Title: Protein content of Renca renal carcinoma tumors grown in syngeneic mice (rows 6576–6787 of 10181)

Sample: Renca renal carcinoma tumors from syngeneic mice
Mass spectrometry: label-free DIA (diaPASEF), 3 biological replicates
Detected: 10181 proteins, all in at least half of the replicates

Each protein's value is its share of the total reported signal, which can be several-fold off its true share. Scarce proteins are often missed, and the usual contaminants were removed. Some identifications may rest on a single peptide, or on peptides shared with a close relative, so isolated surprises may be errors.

rank	gene_name	abundance (ppm)	seen_in
6576	Brd9	6.9	3/3
6577	Ammecr1	6.9	3/3
6578	Pan2	6.9	3/3
6579	Ezh2	6.9	3/3
6580	Rcor3	6.9	3/3
6581	Gskip	6.9	3/3
6582	Srebf2	6.9	3/3
6583	Smg6	6.9	3/3
6584	Mms22l	6.9	3/3
6585	Taf7	6.9	3/3
6586	Csnk1g2	6.9	3/3
6587	Filip1l	6.9	3/3
6588	Pole4	6.9	3/3
6589	Tmub1	6.9	3/3
6590	Pdgfrb	6.9	3/3
6591	Ubap1	6.9	3/3
6592	Mid1ip1	6.9	3/3
6593	Dcaf1	6.9	3/3
6594	Kdm1b	6.9	3/3
6595	Cx3cr1	6.9	3/3
6596	Tesk1	6.9	3/3
6597	Anxa9	6.9	3/3
6598	Usp6nl	6.9	3/3
6599	Pagr1a	6.9	3/3
6600	Zfyve16	6.9	3/3
6601	Gramd2b	6.9	3/3
6602	Alcam	6.9	3/3
6603	Herc2	6.9	3/3
6604	Tnk2	6.9	3/3
6605	Get1	6.8	3/3
6606	Cdk13	6.8	3/3
6607	Abca1	6.8	3/3
6608	Rrp7a	6.8	3/3
6609	Fkbpl	6.8	3/3
6610	Slc25a44	6.8	3/3
6611	Nudt16	6.8	3/3
6612	Zcchc17	6.8	3/3
6613	Gpsm1	6.8	3/3
6614	Isg20	6.8	3/3
6615	Emilin1	6.8	3/3
6616	Abca9	6.8	3/3
6617	Bola3	6.8	3/3
6618	Gdf15	6.8	3/3
6619	Hexim1	6.8	3/3
6620	Fbxl2	6.8	3/3
6621	Porcn	6.8	3/3
6622	Caskin1	6.8	2/3
6623	Dtx2	6.8	3/3
6624	Znf771	6.8	3/3
6625	Rasa2	6.8	3/3
6626	Pianp	6.8	3/3
6627	F5	6.8	3/3
6628	Diaph3	6.7	3/3
6629	Fam118b	6.7	3/3
6630	Med7	6.7	3/3
6631	H2ax	6.7	3/3
6632	Slc17a5	6.7	3/3
6633	Q8BN57	6.7	3/3
6634	Atpsckmt	6.7	3/3
6635	Col5a2	6.7	3/3
6636	Shisa4	6.7	3/3
6637	Sirt6	6.7	3/3
6638	Pcsk9	6.7	3/3
6639	Dicer1	6.7	3/3
6640	Dhrs9	6.7	3/3
6641	Tmem237	6.7	3/3
6642	Ercc5	6.7	3/3
6643	Morc2a	6.7	3/3
6644	Marf1	6.7	3/3
6645	Tnik	6.7	2/3
6646	Haus2	6.7	3/3
6647	Dmtn	6.7	3/3
6648	Gas6	6.7	3/3
6649	Gna14	6.7	3/3
6650	Gemin6	6.7	3/3
6651	Pdcl	6.7	3/3
6652	Uqcc5	6.7	3/3
6653	Cygb	6.7	3/3
6654	Loxl3	6.7	3/3
6655	Runx1	6.7	3/3
6656	Dgkz	6.7	3/3
6657	C1rl	6.7	3/3
6658	Vezt	6.7	3/3
6659	Cavin2	6.7	3/3
6660	Mettl15	6.6	3/3
6661	Pam	6.6	3/3
6662	Cntnap1	6.6	3/3
6663	Cyp2e1	6.6	3/3
6664	Snx21	6.6	3/3
6665	Spin4	6.6	3/3
6666	Mup18/Mup6/Mup11	6.6	3/3
6667	Cacnb2	6.6	3/3
6668	Slc31a2	6.6	3/3
6669	Chmp4c	6.6	3/3
6670	Mrgpra2b	6.6	3/3
6671	Slc14a1	6.6	3/3
6672	Lrsam1	6.6	3/3
6673	Col11a1	6.6	3/3
6674	Eloa	6.6	3/3
6675	Slc35d1	6.6	3/3
6676	Dnajb14	6.6	3/3
6677	Snrk	6.6	3/3
6678	Pask	6.6	3/3
6679	Tspan6	6.6	3/3
6680	Hvcn1	6.6	3/3
6681	Dnajc25	6.6	3/3
6682	Ltbp2	6.6	3/3
6683	Crp	6.6	3/3
6684	Rhbdd2	6.6	3/3
6685	Clk2	6.6	3/3
6686	Hspb6	6.6	3/3
6687	Retnlg	6.6	3/3
6688	Nmnat3	6.6	3/3
6689	Tmem242	6.6	3/3
6690	Tdp1	6.6	3/3
6691	Zdhhc20	6.5	3/3
6692	Hddc3	6.5	3/3
6693	Sh2d4a	6.5	3/3
6694	Usp3	6.5	3/3
6695	Cdk8	6.5	3/3
6696	Abi2	6.5	3/3
6697	Hmg20b	6.5	3/3
6698	Lztr1	6.5	3/3
6699	Plekhb2	6.5	3/3
6700	Pdzrn3	6.5	3/3
6701	Herpud1	6.5	3/3
6702	B1ARW8	6.5	3/3
6703	Kat5	6.5	3/3
6704	Chi3l1	6.5	3/3
6705	Fam83e	6.5	3/3
6706	Grk6	6.5	3/3
6707	Ctnnbip1	6.5	3/3
6708	Atp13a3	6.5	3/3
6709	Crcp	6.5	3/3
6710	Fahd2a	6.5	3/3
6711	Pard6b	6.4	3/3
6712	Polr2m	6.4	3/3
6713	Lpxn	6.4	3/3
6714	Polr3e	6.4	3/3
6715	Znf687	6.4	3/3
6716	Bbs9	6.4	3/3
6717	Pls1	6.4	3/3
6718	Supt7l	6.4	3/3
6719	Zbtb32	6.4	2/3
6720	Lig4	6.4	3/3
6721	Yeats2	6.4	3/3
6722	Pik3cd	6.4	3/3
6723	Pgap3	6.4	3/3
6724	Cdc45	6.4	3/3
6725	Sik2	6.4	3/3
6726	Cluap1	6.4	3/3
6727	B4galt3	6.4	3/3
6728	Slc41a1	6.4	3/3
6729	Kdm3a	6.4	3/3
6730	Ctnnal1	6.4	3/3
6731	Jun	6.4	3/3
6732	Cdkn1a	6.4	3/3
6733	Clec16a	6.4	3/3
6734	Eaf1	6.4	3/3
6735	Nsl1	6.4	3/3
6736	Serac1	6.4	3/3
6737	Tlcd3a	6.4	3/3
6738	Cdc42se2	6.4	3/3
6739	Rab7b	6.4	3/3
6740	Arnt	6.4	3/3
6741	Chd8	6.4	3/3
6742	Pet100	6.4	3/3
6743	Pdcd4	6.4	3/3
6744	Mtus2	6.4	3/3
6745	Gpr183	6.4	3/3
6746	Ano8	6.4	3/3
6747	St14	6.4	3/3
6748	Grpel2	6.3	3/3
6749	Cfd	6.3	3/3
6750	Sfxn5	6.3	3/3
6751	Pkp2	6.3	3/3
6752	Metrnl	6.3	3/3
6753	Rsad2	6.3	3/3
6754	Nkrf	6.3	3/3
6755	Cadm1	6.3	3/3
6756	Znf346	6.3	3/3
6757	Gmpr	6.3	3/3
6758	Nkap	6.3	3/3
6759	Pdlim2	6.3	3/3
6760	Macroh2a2	6.3	3/3
6761	Art3	6.3	3/3
6762	Inpp5a	6.3	3/3
6763	Cd300lf	6.3	3/3
6764	Ntaq1	6.3	3/3
6765	Rhbdd3	6.3	3/3
6766	Gpn3	6.3	3/3
6767	Llph	6.3	3/3
6768	Unc13d	6.3	3/3
6769	Clec3b	6.3	3/3
6770	Incenp	6.3	3/3
6771	Slc22a23	6.3	3/3
6772	Ebag9	6.3	3/3
6773	Ccnb1	6.3	3/3
6774	Mmp2	6.2	3/3
6775	Gpr84	6.2	3/3
6776	Fam185a	6.2	3/3
6777	Dnttip1	6.2	3/3
6778	Med13	6.2	3/3
6779	Csgalnact2	6.2	3/3
6780	Sema4c	6.2	3/3
6781	Aph1b	6.2	3/3
6782	Etnk1	6.2	3/3
6783	Abt1	6.2	3/3
6784	Unc93a	6.2	3/3
6785	Pigq	6.2	3/3
6786	Taf1	6.2	3/3
6787	Fdft1	6.2	3/3